**TG 18:1_20:1_20:2**

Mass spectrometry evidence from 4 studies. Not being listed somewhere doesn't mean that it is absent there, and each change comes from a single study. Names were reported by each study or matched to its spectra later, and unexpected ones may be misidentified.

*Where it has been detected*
* MIA PaCa-2 cells (Homo sapiens) | 1 study
* PANC-1 cells (Homo sapiens) | 1 study
* testis (Mus musculus) | 1 study
* liver (Mus musculus) | 1 study
* brain (Mus musculus) | 1 study
* blood plasma (Rattus norvegicus) | 1 study

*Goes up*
* blood plasma of rats fed a low-fat control diet; after meal vs before meal, control low-fat diet: 1.8× (n=10)
* blood plasma of rats fed a high-fat diet vs blood plasma of rats fed a low-fat control diet; high-fat diet vs low-fat control diet, before meal: 1.8× (n=10)